# Arabidopsis thaliana At1g30130 AT1G30130 protein

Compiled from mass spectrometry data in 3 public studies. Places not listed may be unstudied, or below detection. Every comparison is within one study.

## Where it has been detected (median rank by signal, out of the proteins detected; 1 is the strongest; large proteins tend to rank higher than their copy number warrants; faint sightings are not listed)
• seedling; no. 4500 of 6800 (1 study)

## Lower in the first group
• Cvi-0 vs Col-0, imbibed seeds, polysomal fraction — seeds of Arabidopsis thaliana accession Cvi-0 vs seeds of Arabidopsis thaliana accession Col-0 — 3.5× (n=3)

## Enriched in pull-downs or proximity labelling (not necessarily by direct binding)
• CASP1-TurboID vs cytosolic TurboID — streptavidin pull-downs from roots of Arabidopsis thaliana seedlings fed biotin — 25× (n=3)
• CASP1-TurboID vs plasma membrane TurboID (SYP122) — streptavidin pull-downs from roots of Arabidopsis thaliana seedlings fed biotin — 10× (n=3)